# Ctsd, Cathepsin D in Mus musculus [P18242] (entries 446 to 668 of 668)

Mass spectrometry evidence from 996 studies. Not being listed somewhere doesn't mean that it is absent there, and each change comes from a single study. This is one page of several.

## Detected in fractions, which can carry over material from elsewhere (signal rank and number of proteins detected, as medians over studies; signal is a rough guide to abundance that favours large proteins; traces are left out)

  hippocampus, synaptosomes | #530 of 4800 (5 studies, 250 to 650)
  liver, extracellular vesicles | #300 of 1400 (1 study)
  brain endothelial cells, extracellular vesicles | #580 of 4900 (1 study)
  embryonic fibroblasts, cytoplasm | #370 of 2000 (1 study)
  Engelbreth-Holm-Swarm sarcoma, extracellular matrix | #340 of 1600 (1 study)
  gastrocnemius muscle, soluble fraction | #560 of 4300 (1 study)
  pancreatic cancer cells, culture medium | #450 of 2800 (1 study)
  striatum, crude synaptosomes | #250 of 830 (1 study)
  Neuro-2a cells, soluble fraction | #310 of 1300 (1 study)
  brain, synaptic vesicles | #490 of 3100 (1 study)
  embryonic stem cells, cytosol | #520 of 3300 (1 study)
  iKras PDAC cells, RNA-bound proteins (OOPS interface) | #470 of 2600 (1 study)
  bone marrow c-Kit+ cells, culture medium | #300 of 1000 (1 study)
  bone marrow neutrophils, neutrophil extracellular traps (Mus musculus with SFTS virus) | #600 of 4200 (1 study)
  TKE2 cells, extracellular vesicles | #320 of 1200 (1 study)
  hippocampus, cytosol | #840 of 7800 (1 study)
  skeletal muscle, myofibrillar fraction | #320 of 1100 (1 study)
  adipocytes, extracellular vesicles | #400 of 1800 (1 study)
  frontal cortex, synaptosomes | #540 of 3000 (1 study)
  skeletal muscle, cytosol | #400 of 1500 (1 study)
  cerebral cortex, cytosol | #940 of 8200 (1 study)
  synaptosomes | #500 of 2300 (2 studies, 440 to 570)
  spinal cord, insoluble fraction | #660 of 3800 (1 study)
  heart, decellularized extracellular matrix | #550 of 2600 (1 study)
  macrophages, ribosomes | #410 of 1400 (1 study)
  cerebellum, synaptic membranes | #600 of 3000 (1 study)
  T-cell blasts, T-cell immunological synaptosomes | #640 of 3300 (1 study)
  cortical neuron neurites, neurites | #770 of 4500 (1 study)
  iKras PDAC cells, OOPS organic phase | #590 of 2600 (1 study)
  striatum, synaptic membranes | #570 of 2400 (1 study)
  prefrontal cortex, synaptic membranes | #650 of 3100 (1 study)
  embryonic stem cells, nucleus | #760 of 4200 (1 study)
  cerebral cortex, synaptoneurosomes | #940 of 5500 (2 studies, 510 to 1400)
  brain, membranes | #800 of 3400 (3 studies, 160 to 1200)
  brain, synaptoneurosomes | #920 of 4300 (1 study)
  lung, extracellular vesicles | #730 of 2600 (1 study)
  brain, nucleus | #800 of 3100 (1 study)
  retina photoreceptor segments, photoreceptor segments | #810 of 3000 (1 study)
  C2C12 cells, nucleus | #1200 of 5800 (1 study)
  stem cells, chromatin | #1000 of 4300 (1 study)
  T-cell blasts, exosomes | #910 of 3100 (1 study)

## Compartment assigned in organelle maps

  lysosome | kidney, liver, tibialis anterior muscle, E14TG2a cells

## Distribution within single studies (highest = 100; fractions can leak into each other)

  podocytes 100, mesangial cells 55, glomerular endothelial cells 46
  lung 100, spleen 14, kidney 7, thymus 7
  blastocyst 100, morula 40, 8-cell embryo 30, MII oocytes 27, down to late 2-cell embryo 22
  cultured microglia 100, microglia 51, BV-2 cells 22
  gonadal adipose tissue 100, bone marrow 94, heart 94, subcutaneous white adipose tissue 77, down to small intestine 7
  dorsal root ganglion 100, paw skin 89, sciatic nerve 42, dorsal spinal cord 33
  fractions of 4T1 cells: motile vesicles 100, blebbisomes 33, 2800 g pellet 22, large extracellular vesicles 10, down to small extracellular vesicles 4

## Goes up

  conditioned medium of lethally irradiated mouse 3T3-J2 fibroblast feeder cells; low-quality vs standard-quality feeder layer, medium at 16 h: 1.7× (n=3)
  adipocyte-derived extracellular vesicles from epididymal white adipose tissue of male C57BL/6J mice, isolated by ultracentrifugation; obese vs lean mice, ultracentrifugation-isolated AdEVs: 4.1× (n=4)
  adipocyte-derived extracellular vesicles from epididymal white adipose tissue of male C57BL/6J mice, isolated by size-exclusion chromatography; obese vs lean mice, SEC-isolated AdEVs: 9.5× (n=4)
  aorta arch of adult male Ldlr-/- mice; high-fat diet vs normal chow diet: 4.1× (n=5)
  aorta segments of adult male Apoe-/- mice; angiotensin II infusion vs saline: 2.8× (n=48)
  aorta segments of adult male Ldlr-/- mice; angiotensin II infusion vs saline: 1.7× (n=48)
  aorta of Ldlr-deficient mice; high-fat diet vs regular chow diet, 3 months: 3.5× (n=4)
  aorta of Ldlr-deficient mice; high-fat diet vs regular chow diet, 6 months: 5.7× (n=4)
  mouse Ba/F3 cells expressing FLT3-ITD with the insertion in the tyrosine kinase domain; quizartinib (24 h) vs untreated: 1.5× (n=4)
  blastocysts from C57BL/6J female x PWK/PhJ male mice, cultured in vitro from 8-cell embryos vs full-grown oocytes of C57BL/6J female mice; blastocyst vs full-grown oocyte: 5.3× (n=2)
  blood plasma of C57BL/6 (Black) mice; 5 days after Trypanosoma brucei brucei infection vs before infection, in control Black mice: 7.5× (n=4)
  blood plasma of haptoglobin-knockout mice; 5 days after Trypanosoma brucei brucei infection vs before infection, in haptoglobin-knockout mice: 5.5× (n=4)
  blood plasma of C57BL/6 (Black) mice; 12 days after Trypanosoma brucei brucei infection vs before infection, in control Black mice: 2.6× (n=3)
  blood plasma of haptoglobin-knockout mice; 12 days after Trypanosoma brucei brucei infection vs before infection, in haptoglobin-knockout mice: 2× (n=3)
  cytoplasmic fraction of bone marrow cells from INR leukemic mice co-cultured with bone marrow endothelial cells; Compound 27 Elovl1 inhibitor (5 days) vs vehicle: 1.9× (n=3)
  membrane fraction of bone marrow cells from INR leukemic mice co-cultured with bone marrow endothelial cells; Compound 27 Elovl1 inhibitor (7 days) vs vehicle: 1.7× (n=3)
  bronchoalveolar lavage fluid of mice; mannose receptor knockout vs wild type, unchallenged: 2.1×
  C2C12 mouse myoblast cells; Zbed6 knockout vs wild type: 1.8×
  C2C12 mouse myoblast cell lysates; Igf2 GGCT motif deletion vs wild type: 1.8×
  conditioned serum-free medium of differentiated C2C12 myotubes; insulin (10 nM, 6 h) vs untreated: 1.9× (n=5)
  cerebrospinal fluid of old mice; APPPS1 transgenic vs non-transgenic: 2.1× (n=8)
  cerebrospinal fluid of mice; A30P alpha-synuclein transgenic vs wild type, at 18 months of age: 4.2× (n=6)
  cerebrospinal fluid of mice; 18 months vs 3 months of age, A30P transgenic: 6.4× (n=6)
  cerebrospinal fluid of adult female mice; 5xFAD (isotype IgG) vs wild type (PBS): 2.6× (n=5)
  colon of adult C57BL/6 mice; DSS-induced colitis vs healthy control: 1.7× (n=2)
  corpus callosum of mice; lysolecithin lesion at 7 dpi vs no injection: 4.8× (n=4)
  corpus callosum of mice; lysolecithin lesion at 14 dpi vs no injection: 4.2× (n=5)
  cultured mouse cells with mutant ZNG1 vs cultured mouse cells with wild-type ZNG1; ZNG1 mutant vs wild type, both with Beng50: 1.6× (n=4)
  distal colon of mice; treated vs untreated: 1.6× (n=8)
  mouse embryonic fibroblasts and early iPSC colonies during reprogramming with Yamanaka factors; CYLD-deficient vs wild-type, day 3 of reprogramming: 1.7× (n=3)
  conditioned Opti-MEM medium (secretome) of doxycycline-induced Cas9 mouse embryonic fibroblasts; Dmxl1 and Dmxl2 double knockout vs control sgRNA: 2.5× (n=5)
  epididymal visceral white adipose tissue of mice; 8 weeks high-fat diet vs 8 weeks regular chow: 7.1× (n=5)
  epididymal visceral white adipose tissue of mice; 4 weeks high-fat diet then 4 weeks chow vs 8 weeks regular chow: 9.5× (n=5)
  mouse EPP2 pancreatic cancer cells with doxycycline-induced Cas9; 50 nM rapamycin (40 h) vs DMSO in control cells: 1.5× (n=5)
  mouse EPP2 pancreatic cancer cells with doxycycline-induced Cas9; 50 nM rapamycin (40 h) vs DMSO in Ctu1 knockout cells: 1.6× (n=5)
  mouse EPP2 pancreatic cancer cells with doxycycline-induced Cas9; 50 nM rapamycin (40 h) vs DMSO in Elp3 knockout cells: 1.6× (n=5)
  medium conditioned for 24 h by gonadal white adipose tissue adipocytes from high-fat-diet-fed mice; medium from Atg7 knockout adipocytes vs medium from wild type adipocytes, both on high-fat diet: 2.5× (n=4)
  heart tissue of mice; heterozygous Chchd10 mutant knock-in vs wild type: 2.2× (n=4)
  heart of young mice; cardiac-specific Cox10 knockout vs wild type: 1.8× (n=5)
  decellularized extracellular matrix of heart tissue from mice; aged (24 months) vs young (2 months): 1.4× (n=3)
  hearts of mice; AAV wild-type Rbm20 vs PBS, in wild-type mice: 1.4× (n=4)
  hearts of mice; Rbm20-R636Q homozygous (DCM) vs wild type, both given PBS: 1.4× (n=4)
  NP-40 soluble fraction of left ventricles of 14-17 week old mice; Rbm20 P635L knock-in vs wild type: 1.5× (n=6)
  NP-40 soluble fraction of left ventricles of 14-17 week old mice; Rbm20 R636Q knock-in vs wild type: 1.3× (n=6)
  mouse Hepa1-6 hepatoma cells; 6-AN/Cys@ZIF-8 (24 h) vs untreated: 1.9× (n=4)
  hippocampus of female mice; Tg-SwDI vs wild type, both placebo treated: 1.6× (n=4)
  mouse HL-1 cardiomyocyte cells; hypoxia (10% O2) 48 h vs normoxia: 1.9× (n=3)
  neutrophils differentiated from mouse Hoxb8 cells for 4 days vs mouse Hoxb8 cell-derived progenitors, before differentiation; day 4 neutrophils vs day 0 progenitors, control cells: 2.4× (n=3)
  paraffin-embedded ileum of female C57BL/6 mice; Schistosoma mansoni infection (7 weeks) vs uninfected: 8× (n=3)
  kidney of adult mice; unilateral ureteral obstruction vs sham operation: 5.5× (n=5)
  kidney of male mice; ischemia-reperfusion injury vs sham, both on control diet: 1.6× (n=3)
  left ventricle of male C57BL/6J mice; old (20 months) vs young (3 months): 1.5× (n=5)
  whole lenses of postnatal day 1 C57BL/6J mice; K6W-Ub transgenic vs wild type, at postnatal day 1: 1.4× (n=3)
  liver of male C57BL/6 mice; CCl4 vs olive oil control: 1.9× (n=3)
  liver of LAP-tTA/tetO-MYC mice; MYC-driven hepatocellular carcinoma (MYC on) vs normal liver (MYC off): 5.1× (n=9)
  liver of adult C57BL/6 mice; NRF1 knockout vs control: 1.9× (n=12)
  peptidisc membrane protein library from liver of mice; high-fat diet with ethanol in drinking water vs untreated: 27× (n=3)
  liver of Ldlr-deficient mice; high-fat diet vs regular chow diet, 6 months: 2.8× (n=6)
  cytoplasmic fraction of livers from 3-month-old C57BL/6 mice; hepatocyte-specific Atg7 knockout vs control: 1.8×
  cytoplasmic fraction of livers from 3-month-old C57BL/6 mice; hepatocyte Atg7 knockout with p62 S351A vs control: 1.7×
  cytoplasmic fraction of livers from 3-month-old C57BL/6 mice; hepatocyte Atg7 knockout with p62 T352A vs control: 1.5×
  liver of adult mice; ACE2 knockout vs wild type: 1.4× (n=4)
  liver of adult male mice; fast food-mimicking diet vs low-fat diet, both at 22 °C for 24 weeks: 1.7× (n=6)
  lungs of adult mice with doxycycline-inducible Nedd4-2 deletion in lung epithelial cells and littermate controls; Nedd4-2 conditional knockout vs control, both on vehicle food: 2.3× (n=8)
  lung tissue of mice; bleomycin-induced fibrosis at day 28 vs healthy day 0: 3.2× (n=4)
  lung tissue of mice; bleomycin vs saline, in Vcan heterozygous mice: 3.5× (n=3)
  lung of adult C57BL/6J mice; bleomycin (21 days) vs PBS, in wild type: 1.8× (n=3)
  mouse lung tumor-derived cells expressing Eml4-Alk variant 3; lorlatinib vs DMSO: quantified only in V3 lorlatinib (n=4)
  extracellular vesicles from mouse macrophage cultures; Ba-EVs (periodontitis model) vs control EVs: 2.7× (n=3)
  cultured primary mouse mast cells; IgE and IL-33 vs untreated: 2× (n=4)
  cultured primary mouse mast cells; IL-4 and IL-33 vs untreated: 2.1× (n=4)
  cultured primary mouse mast cells; IgE, IL-4 and IL-33 vs untreated: 2.9× (n=4)
  mouse embryonic fibroblast (MEF) cells; osmotic stress (sucrose 450 mosm/L, 24 h) vs control medium, both mock transfected: 3.8× (n=5)
  mouse embryonic fibroblast (MEF) cells; osmotic stress (sucrose 450 mosm/L, 24 h) vs control medium, both Bpgm knockdown: 4.7× (n=5)
  oocyte-like cells (mini-oocytes) induced in culture from mouse embryonic stem cells vs fully grown oocytes collected from ovaries of mice; 4F mini-oocytes (day 21) vs in vivo fully grown oocytes: 1.8× (n=3)
  oocyte-like cells (mini-oocytes) induced in culture from mouse embryonic stem cells vs fully grown oocytes collected from ovaries of mice; 8F mini-oocytes (day 21) vs in vivo fully grown oocytes: 1.6× (n=3)
  pancreatic islets of female mice; beta-cell Vps41 knockout vs floxed control: 2.1× (n=3)
  primary myoblasts isolated from mouse gastrocnemius muscle and expanded in culture; ERK inhibitor (24 h) vs DMSO: 2× (n=3)
  secreted proteins in conditioned medium of mouse prostate organoids carrying a doxycycline-inducible ERG vector; doxycycline-induced ERG expression vs untreated: 1.8× (n=4)
  retina of dark-reared C57BL/6J mice at about postnatal day 37; rd10 retinal degeneration vs wild type, both dark-reared: 1.5× (n=4)
  retinas of young adult C57BL/6J mice raised in the dark until P28 then in cyclic light; rd10 retinal degeneration vs wild type: 2.2× (n=6)
  right ventricle of mice; Pkp2 conditional knockout vs control: 2× (n=5)
  right ventricle of male C57BL/6J mice; old (20 months) vs young (3 months): 1.7× (n=5)
  sciatic nerve of 4-week-old male mice; spared nerve injury vs sham surgery, 14 days after: 2.7× (n=6)
  spinal cord of mice; spinal cord injury (7 days) vs sham: 3.3× (n=3)
  splenic B cells from adult C57BL/6J mice; fluvastatin pre-treatment vs none, both LPS + IL-4 in cholesterol-free medium: 1.9× (n=4)
  striatum of mice; R6/2 vs non-carrier, both with astrocyte-targeted ZFP: 1.6× (n=3)
  subcutaneous white adipose tissue of male C57BL/6J mice; cold (5 °C) vs thermoneutral (30 °C), 3 weeks: 1.9× (n=5)
  superior mesenteric artery of 14-week-old mice; smooth muscle-specific LRP1 knockout vs wild type: 2.3× (n=4)
  testis of 11-month-old male mice; human aromatase overexpression (AROM+) vs wild type: 9× (n=3)
  testes of adult mice; Mov10l1 conditional knockout vs littermate control: 1.8× (n=5)
  testis of six-week-old male C57 mice; NHWD870 (4 mg/kg, 3 weeks) vs untreated: 1.5× (n=3)
  triceps muscle of mice; exercise training vs sedentary: 1.6× (n=5)
  ventricular septum of male C57BL/6J mice; old (20 months) vs young (3 months): 1.5× (n=5)
  visceral white adipose tissue of adult male C57BL/6 mice; high-fat diet vs control diet: 2.1× (n=6)
  visceral white adipose tissue of adult male C57BL/6 mice; high-fat diet in low responders vs control diet: 1.6× (n=6)
  white adipose tissue of mice; 5% protein vs 20% protein diet, both high-carbohydrate, wild type: 1.6× (n=4)

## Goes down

  secreted proteins in concentrated culture supernatant of mouse 9091 pancreatic cancer cells; trametinib plus nintedanib (3 days) vs untreated: 2× (n=3)
  secreted proteins in concentrated culture supernatant of mouse 9091 pancreatic cancer cells; trametinib plus nintedanib (7 days) vs untreated: 2.8× (n=3)
  primary B cells from mouse lymph nodes; activated vs naive: 5.4× (n=3)
  CD19+ B cells sorted from lymph nodes of adult C57BL/6 mice; LPS and IL-4 (24 h) vs naive: 3.6× (n=3)
  B cells purified from lymph nodes of adult C57BL/6 mice; anti-IgM + anti-CD40 (40 h) vs naive: 4.4× (n=3)
  bone marrow-derived macrophages differentiated in vitro with M-CSF from C57BL/6J mice; LPS (10 ng/ml, 24 h) vs untreated: 1.6× (n=4)
  bone marrow-derived macrophages from C57BL/6 mice differentiated in culture with M-CSF; PGN4.9 nanoadjuvant vs no nanoadjuvant, in IL-4-polarised macrophages: 1.8× (n=3)
  small extracellular vesicles from mouse brain endothelial cells; 1 µM angiotensin II vs control: 2× (n=3)
  bronchoalveolar lavage fluid of mice; LPS (48 h) vs unchallenged, mannose receptor knockout mice: 2×
  interscapular brown adipose tissue of mice; high-fat diet vs normal chow diet: 1.4× (n=4)
  CD8+ T cells from mouse spleen expanded ex vivo; CpG ODN 1668 vs vehicle control: 1.5× (n=5)
  activated CD8+ T cells from mice; MLN4924 vs untreated wild type: 1.6× (n=4)
  CD8+ T cells from wild-type mice; CD3/CD28 stimulation for 48 h vs not stimulated, Foxk1 knockout: 2.6× (n=4)
  serum-free conditioned medium of mouse CT26 colon carcinoma cells; Adam15 knockout vs wild type: 1.5× (n=3)
  cytotoxic CD8+ T cells (CTL) generated in culture from P14 TCR-transgenic mouse lymphocytes; TCR restimulation (4 h) vs unstimulated: 2.9× (n=3)
  mouse E14Tg2a embryonic stem cells; serum/LIF steady state vs 2iL ground state: 1.9× (n=3)
  epiblast-like cells differentiated for 48 h from mouse J1 embryonic stem cells vs naive mouse J1 embryonic stem cells cultured in 2i/LIF; epiblast-like cells (48 h differentiation) vs naive embryonic stem cells, both wild type: 1.8× (n=3)
  sorted Lin-Sca1+c-Kit+ hematopoietic stem and progenitor cells from E16.5 fetal liver of mice; Becn1 knockout vs wild type, E16.5: 8.6× (n=3)
  organic phase (non-RNA-bound) protein fraction (OOPS) of mouse iKras pancreatic ductal adenocarcinoma cells; Kras G12D induction (doxycycline 24 h) vs uninduced: 1.7× (n=8)
  immortalized mouse macrophages (wild type); LPS (6 h) vs untreated: 2.1× (n=3)
  immortalized mouse macrophages (wild type); LPS (24 h) vs untreated: 2.1× (n=3)
  immortalized mouse macrophages with CRISPR MARCKS knockout; LPS (6 h) vs untreated, in MARCKS knockout cells: 2.2× (n=3)
  immortalized mouse macrophages with CRISPR MARCKS knockout; LPS (24 h) vs untreated, in MARCKS knockout cells: 2.3× (n=3)
  mini-gut organoids grown from mouse Lgr5+ intestinal stem cells in Matrigel; differentiated enterocyte-like state (Wnt inhibition with IWP-2) vs crypt-like state (Wnt stimulation with CHIR99021): 1.7× (n=3)
  mini-gut organoids grown in Matrigel from mouse Lgr5+ intestinal stem cells; differentiated (Wnt inhibition, IWP-2) vs crypt-like (Wnt stimulation, CHIR99021): 1.7× (n=3)
  mouse kidney medullary (KM) cells; ethanol vs untreated, in wild-type cells: 1.9× (n=3)
  mouse kidney medullary (KM) cells; ethanol vs untreated, in Bbs4 knockout cells: 1.6× (n=3)
  whole lenses of postnatal day 30 C57BL/6J mice vs whole lenses of postnatal day 1 C57BL/6J mice; postnatal day 30 vs postnatal day 1, wild type: 1.8× (n=3)
  mitochondria isolated from liver of adult C3H/HeJ mice; DEN-induced tumor vs saline-treated liver: 1.7× (n=8)
  liver of mice; HPRT1 DsiRNA lipid nanoparticles vs no lipid nanoparticles, wild type: 2× (n=3)
  lungs of adult mice with doxycycline-inducible Nedd4-2 deletion in lung epithelial cells and littermate controls; pirfenidone vs vehicle in Nedd4-2 conditional knockout mice: 2.1× (n=8)
  macrophages differentiated in culture from mouse Hoxb8 progenitors with M-CSF; poly(I:C) (10 µg/ml, 24 h) vs untrained: 1.9× (n=4)
  purified monocytic myeloid-derived suppressor cells differentiated ex vivo from bone marrow of C57BL/6 mice vs ex vivo differentiated bone marrow-derived myeloid cells of C57BL/6 mice cultured in B16F0-MCSF conditioned medium; monocytic MDSC vs TAM: 3.9× (n=3)
  naive CD4+ T cells purified from spleens of mice; 24 h activation with anti-CD3/CD28 vs resting, young mice: 1.7× (n=3)
  mouse NIH-3T3 fibroblasts; valinomycin vs vehicle: 1.6× (n=3)
  NIH3T3 mouse fibroblast stable clones expressing human Erk1; Erk1 R84H vs wild-type Erk1, day 1: 1.5× (n=3)
  oocytes isolated from mouse ovaries; postnatal day 5 vs day 2: 1.9× (n=6)
  oocytes isolated from mouse ovaries; postnatal day 10 vs day 5: 1.6× (n=6)
  sorted blood reticulocytes of mice; Ube2h conditional knockout (Vav1-Cre) vs wild type: 1.5× (n=3)
  sorted blood reticulocytes of mice; Maea conditional knockout (Vav1-Cre) vs wild type: 1.3× (n=2)

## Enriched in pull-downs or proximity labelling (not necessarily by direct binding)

  BiCAP GFP-trap pull-downs of FAM134B1-Venus fragment complexes from C2C12 myotubes; doxycycline-induced V2 complementation vs no doxycycline: 2.8× (n=4)
  anti-HA pull-downs from immortalized mouse embryonic fibroblasts; LysoTag lysosome IP vs mock IP, wild-type VPS35: 28× (n=6)
  anti-HA pull-downs from immortalized mouse embryonic fibroblasts; LysoTag lysosome IP vs mock IP, VPS35 D620N: 38× (n=6)
  anti-HA pull-downs from homozygous VPS35 D620N knock-in mouse embryonic fibroblasts; LysoTag lysosome IP vs mock IP: 18× (n=6)
  TurboID streptavidin pull-downs from mouse embryonic fibroblast cells; TurboID pull-down vs general negative control: 2.8× (n=5)
  lysosomal immunoprecipitates from doxycycline-inducible Cas9 mouse embryonic fibroblasts expressing TMEM192 tags; TMEM192-3xHA Lyso-IP vs TMEM192-2xFlag control IP: 3.7× (n=4)
  phagosome lumen proximity-labeling pull-downs from immortalized mouse bone marrow-derived macrophages; HRP-coated bead phagosome labeling vs BSA-coated bead (no HRP) control: 4× (n=3)
  phagosome lumen proximity-labeling pull-downs from immortalized mouse bone marrow-derived macrophages; HRP-coated E. coli phagosome labeling vs unlabeled E. coli control: 9.2× (n=3)
  lysosome immunoprecipitates from liver of adult mice; LysoTag (L+) lysosome IP vs control (L-) IP: 72× (n=3)
  anti-HA lysosome immunoprecipitates from mouse Neuro-2a neuroblastoma cells; TMEM192-3xHA anti-HA LysoIP vs untagged background, cells without human APOE: 26× (n=3)
  anti-HA lysosome immunoprecipitates from mouse Neuro-2a neuroblastoma cells; TMEM192-3xHA anti-HA LysoIP vs untagged background, cells expressing human APOE3: 23× (n=3)
  anti-HA lysosome immunoprecipitates from mouse Neuro-2a neuroblastoma cells; TMEM192-3xHA anti-HA LysoIP vs untagged background, cells expressing human APOE4: 41× (n=3)
  streptavidin pull-downs of TurboID-biotinylated proteins from mouse N2a neuroblastoma cells stably expressing TurboID, labelled with 50 µM biotin for 30 min; BIN1 isoform 1-TurboID vs cytosolic TurboID proximity labeling: 2.8× (n=3)
  Cplx4 peptide affinity purifications from detergent extracts of adult mouse retina; wild-type Cplx4 peptide pull-down vs SNARE-binding-deficient mutant Cplx4 peptide pull-down: 3.5× (n=6, technical repeats)

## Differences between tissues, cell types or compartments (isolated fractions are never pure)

  extracellular vesicles from mouse 4T1 breast cancer cells; MoVes vs small EVs: 26× higher (n=3)
  extracellular vesicles from mouse 4T1 breast cancer cells; MoVes vs large EVs: 9.1× higher (n=3)
  Mus musculus brain; pericentric heterochromatin vs whole nuclei, brain: quantified only in brain nuclei (n=3)
  Mus musculus; brain capillary fraction vs whole brain lysate: 1.6× higher (n=4)
  Mus musculus; isolated brain endothelial cells vs full brain tissue: 3× higher (n=4)
  Mus musculus; GFP-positive interneurons vs GFP-negative cells, both from sham mice: 3.1× lower (n=6)
  Mus musculus; GFP-positive interneurons vs GFP-negative cells, both sham: 3× lower (n=6)
  Mus musculus; dorsal spinal cord vs dorsal root ganglia: 3× lower (n=6)
  FACS-sorted cells from mouse embryonic stem cell-derived gastruloids; RFP-positive vs reporter-negative cells: 1.9× higher (n=3)
  Mus musculus; liver vs brain: 1.4× higher (n=2)
  Mus musculus liver; pericentric heterochromatin vs whole nuclei, liver: quantified only in liver nuclei (n=3)
  Mus musculus; liver vs brain: 1.5× higher (n=2)
  Mus musculus; lung vs kidney: 12× higher (n=3)
  Mus musculus membranes; lung vs liver: 10× lower (n=3)
  Mus musculus nuclear extract; lung vs liver, ZT10: 2.5× lower (n=3)
  mouse neural stem cells; nucleus vs whole cell input: 1.9× lower (n=4)
  Mus musculus; sorted mast cells vs total peritoneal exudate cells: 2.1× lower (n=6)
  Mus musculus; podocytes vs endothelial cells: 2× higher (n=5)
  Mus musculus; outer nuclear layer vs photoreceptor segments, in control mice: 3.6× higher (n=6)
  heart tissue of mice; right atrium vs right ventricle: 1.7× lower (n=3)
  Mus musculus T-cell blasts; TIS vs parental cell lysate: 1.8× lower (n=3)
  Mus musculus T-cell blasts; TIS vs parental cell lysate: 2× higher (n=3)
  Mus musculus; thymus vs spleen: 2.3× lower (n=3)